Bos taurus MTCH1 Mitochondrial carrier homolog 1

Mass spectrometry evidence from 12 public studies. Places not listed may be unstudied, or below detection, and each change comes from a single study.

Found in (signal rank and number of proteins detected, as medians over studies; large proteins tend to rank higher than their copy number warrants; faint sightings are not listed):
• granulosa cells [rank 600 of 4100 (1 study)]
• kidney [rank 900 of 5200 (1 study)]
• 8-12 cell embryo [rank 730 of 1600 (1 study)]
• cumulus cells [rank 890 of 2100 (1 study)]
• embryo [rank 820 of 1700 (1 study)]
• 4-6 cell embryo [rank 820 of 1600 (1 study)]
• blastocyst [rank 1000 of 2300 (1 study)]
• sperm [rank 1100 of 2500 (1 study)]
• arcuate nucleus [rank 1500 of 4300 (1 study)]
• anterior pituitary [rank 1500 of 3800 (1 study)]
• rumen epithelium [rank 1600 of 3000 (1 study)]

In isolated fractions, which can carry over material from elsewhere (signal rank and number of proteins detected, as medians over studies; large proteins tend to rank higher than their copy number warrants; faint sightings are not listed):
• heart, mitochondria [rank 190 of 3500 (1 study)]
• rod outer segments, membranes [rank 720 of 2900 (1 study)]